Title: TM9SF4 Transmembrane 9 superfamily member 4, Bos taurus

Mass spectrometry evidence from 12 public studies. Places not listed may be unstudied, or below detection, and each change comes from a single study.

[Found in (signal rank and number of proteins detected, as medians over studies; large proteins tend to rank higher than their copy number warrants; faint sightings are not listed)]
• testis  no. 700 of 4400 (1 study)
• anterior pituitary  no. 1200 of 3800 (1 study)
• blastocyst  no. 960 of 2300 (1 study)
• embryo  no. 920 of 1700 (1 study)
• arcuate nucleus  no. 1500 of 4300 (1 study)
• corpus luteum  no. 1100 of 1700 (1 study)
• cumulus cells  no. 1200 of 2100 (1 study)
• MDBK cells  no. 1500 of 3100 (1 study)
• MDBK cells (Bos taurus with Caprine alphaherpesvirus 1)  no. 1500 of 3100 (1 study)
• myoblasts  no. 2000 of 4800 (1 study)
• granulosa cells  no. 1800 of 4100 (1 study)
• rumen epithelium  no. 1600 of 3000 (1 study)
• kidney  no. 2500 of 5200 (1 study)